Caenorhabditis elegans arf-1 (ADP-ribosylation factor 1-like 2)

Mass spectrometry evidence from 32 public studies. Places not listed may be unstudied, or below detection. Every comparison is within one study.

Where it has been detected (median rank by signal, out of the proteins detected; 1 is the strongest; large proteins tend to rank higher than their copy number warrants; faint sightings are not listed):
intestine [#220 of 2100 (1 study)]
whole body [#460 of 5100 (9 studies, middle half 440 to 640)]
embryo [#340 of 1900 (1 study)]
young adult [#480 of 3000 (4 studies, 370 to 1300)]
gonad [#440 of 2500 (1 study)]
whole animal [#660 of 4700 (4 studies, 440 to 1000)]
gravid adult [#570 of 3400 (1 study)]
larva [#570 of 3300 (1 study)]
L4 larva [#700 of 3800 (2 studies, 640 to 760)]
dauer larva [#720 of 3100 (1 study)]
whole organism [#1200 of 4500 (5 studies, 390 to 2100)]
adult worm [#1200 of 2100 (1 study)]

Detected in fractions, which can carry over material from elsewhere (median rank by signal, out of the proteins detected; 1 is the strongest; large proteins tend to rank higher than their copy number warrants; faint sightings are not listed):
L4 larva, mitochondria [#600 of 5900 (1 study)]
whole-animal lysate, soluble fraction [#610 of 4000 (1 study)]
whole animal, insoluble fraction [#740 of 3900 (1 study)]
whole-animal lysate, insoluble fraction [#790 of 2700 (1 study)]

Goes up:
adult day 10 vs adult day 1 [single whole adult Caenorhabditis elegans worms]: 1.5-fold (n=10)
adult day 5 vs adult day 1 [single whole adult Caenorhabditis elegans worms]: 2.1-fold (n=11)
mobility class C vs mobility class A [single whole aged Caenorhabditis elegans worms]: 1.7-fold (n=10)
mobility class C vs mobility class B [single whole aged Caenorhabditis elegans worms]: 1.7-fold (n=10)
added Sip1 vs no added chaperone [insoluble fraction of lysate from non-synchronized hsp-17 deletion Caenorhabditis elegans heated at 37 °C]: 4.6-fold (n=4)
200 µg/mL silica nanoparticles vs water mock control [whole 4-day-old adult Caenorhabditis elegans EG1285 unc-47p::GFP GABAergic reporter worms]: 1.7-fold (n=6)

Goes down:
added Sip1 vs no added chaperone [soluble fraction of lysate from non-synchronized hsp-17 deletion Caenorhabditis elegans heated at 37 °C]: 1.7-fold (n=4)
day 15 vs day 1 of adulthood, wild type [whole adult C. elegans worms]: 1.7-fold (n=4)

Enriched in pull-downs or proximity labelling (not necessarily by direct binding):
TEBP-2::GFP IP vs untagged N2 IP [anti-GFP immunoprecipitates from extracts of Caenorhabditis elegans embryos]: 2.1-fold (n=4, technical repeats)

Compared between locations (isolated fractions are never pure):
gonad vs intestine, single-worm tissue [Caenorhabditis elegans]: 3.2-fold lower (n=6)
gonad vs intestine, tissue pooled from five worms [Caenorhabditis elegans]: 2.9-fold lower (n=4)
gonad vs intestine [Caenorhabditis elegans]: 3.5-fold lower (n=3)